Trem-like transcript 1 protein (TREML1), Homo sapiens

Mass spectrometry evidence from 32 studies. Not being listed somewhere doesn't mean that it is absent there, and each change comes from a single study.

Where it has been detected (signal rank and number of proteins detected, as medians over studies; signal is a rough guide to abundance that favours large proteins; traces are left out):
- platelets | #180 of 3100 (7 studies, 83 to 1100)
- pelvis bone marrow | #330 of 5500 (1 study)
- blood platelets | #300 of 2600 (4 studies, 190 to 1100)
- vertebra bone marrow | #450 of 5400 (1 study)
- blood | #470 of 3400 (1 study)
- blood plasma | #300 of 930 (3 studies, 270 to 560)
- blood serum | #270 of 400 (1 study)
- thrombus | #870 of 2300 (1 study)
- skull bone marrow | #1800 of 4300 (1 study)
- peripheral blood mononuclear cells | #2700 of 6300 (3 studies, 280 to 2700)
- bone marrow plasma cells | #1900 of 2800 (1 study)
- CD4+CCR6+ T cells | #3100 of 5000 (1 study)
- monocyte-derived macrophages | #3000 of 4300 (1 study)
- pelvis | #3700 of 5400 (1 study)

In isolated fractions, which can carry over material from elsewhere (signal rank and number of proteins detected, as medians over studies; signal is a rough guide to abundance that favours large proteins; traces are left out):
- blood plasma, extracellular vesicles | #180 of 2700 (2 studies, 81 to 280)
- platelets, extracellular vesicles | #110 of 570 (2 studies, 88 to 130)
- platelets, secretome | #200 of 1900 (1 study)

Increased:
- cerebrospinal fluid from human patients | subarachnoid hemorrhage vs control | 2.4× (n=4)
- tissue-engineered human veins | reconditioning with whole blood vs decellularized | 5.8× (n=15)

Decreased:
- CD34-positive hematopoietic stem cells from mobilized peripheral blood of healthy donors, expanded in vitro | 14 days on 3D PDMS scaffolds vs day 0 | quantified only in Day 0 (n=4)
- early-stage non-small cell lung cancer tumours | squamous cell carcinoma vs adenocarcinoma | 1.3× (n=32)

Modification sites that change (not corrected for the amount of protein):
- Y281 phosphotyrosine (Q86YW5): washed blood platelets from healthy adult volunteers | CRP-XL (10 µg/ml, 5 min) vs resting | 2.5× lower (n=5)